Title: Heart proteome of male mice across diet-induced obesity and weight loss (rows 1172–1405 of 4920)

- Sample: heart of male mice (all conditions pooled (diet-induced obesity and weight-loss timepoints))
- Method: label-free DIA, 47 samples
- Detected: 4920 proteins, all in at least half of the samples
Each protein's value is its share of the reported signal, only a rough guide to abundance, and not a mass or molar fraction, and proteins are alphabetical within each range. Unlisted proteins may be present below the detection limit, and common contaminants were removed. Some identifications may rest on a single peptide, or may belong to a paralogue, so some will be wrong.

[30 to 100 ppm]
Aamdc; Abcb10; Abcb7; Abce1; Abhd14b; Acad11; Actn1; Actr2; Adhfe1; Afg1l; Aldh9a1; Ank1; Anxa1; Ap2a2; Ap2b1; Apeh; Apmap; Apoe; Apoh.
Arf4; Arf5; Arfgap2; Arpc3; Arpc5l; Arpp19; Atic; Atox1; Atp6v1a; Atp6v1b2; Atpaf1; B2m; Banf1; Bola1; Bola3; Bpnt1; Brcc3dc; Btf3l4; C1qbp.
Ca1; Cast; Cds2; Cebpzos; Cenpv; Chchd7; Chmp3; Cisd2; Clpp; Cltb; Coa3; Cobll1; Col5a1; Copa; Cops3; Cops8; Cse1l; Cuta; Cyb5r1.
Dctn1; Dctn2; Ddx1; Ddx17; Ddx46; Ddx5; Ddx6; Dhodh; Dhrs11; Dnajc11; Dnajc19; Dnm2; Dpep1; Dsc2; Dusp3; Dync1i2; Dynlrb1; Echdc1; Eif1.
Eif3e; Eif3f; Eif3g; Eif4e; Eif4g1; Eif4h; Elavl1; Eloc; Eml2; Ephx1; Erp29; Esp22; Etf1; Fah; Fblim1; Fbln5; Fitm1; Fitm2; Flot1.
Fn3k; Fxr1; Fxr2; Get3; Gfm2; Ggct; Gls; Gmpr2; Gpc1; Gpd2; H2-D1; Hars1; Hmgcl; Hnrnpul2; Hp1bp3; Hrg; Htra2; Iars1; Impa1.
Ipo5; Isg15; Isoc2a; Jchain; Kif5b; Ktn1; Lactb; Lama5; Lamtor3; Larp4b; Lclat1; Lifr; Lman1; Lman2; Lmod2; Lyrm7; Map1lc3b; Mapk3; Mapre1.
Marcks; Mavs; Mcpt4; Mecr; Mfap4; Mfge8; Mien1; Mlip; Mmaa; Mrpl11; Mrpl14; Mrpl17; Mrpl18; Mrpl21; Mrpl22; Mrpl39; Mrpl47; Mrpl58; Mrpl9.
Mrps17; Mrps28; Msi2; Mtarc2; Myo9b; Nedd8; Ngly1; Nlrx1; Nmnat3; Npm1; Nrap; Nt5c2; Nt5dc3; Oplah; Oxsm; P01878 (Ig alpha chain C region); P06330 (Ig heavy chain V region AC38 205.12); Palld; Papln.
Pcbd2; Pcp4l1; Pdp1; Pfkp; Pfn2; Picalm; Pigw; Plin3; Pnp; Poldip2; Ppm1b; Ppp1r3a; Ppp2r2a; Ppp2r5a; Ppp3ca; Prkar2a; Prxl2a; Psma5; Psmd11.
Psmd13; Psmd2; Psmd8; Pxmp2; Rab12; Rab5c; Rab6a; Rab8a; Rars1; Rbbp7; Rbbp9; Rbmx; Rdh14; Rhot1; Rpn1; Rps27l; Sacm1l; Sec22b; Serhl.
Serpina1e; Serpinb6; Sgta; Sh3glb1; Slc12a7; Snrpd3; Spag9; Srsf1; Srsf2; Stom; Svil; Syngr2; Tardbp; Timm17b; Timm8b; Tkt; Tmed10; Tmem11; Tom1.
Txnrd1; Ube2k; Ucp3; Vps29; Wars1; Ybx1.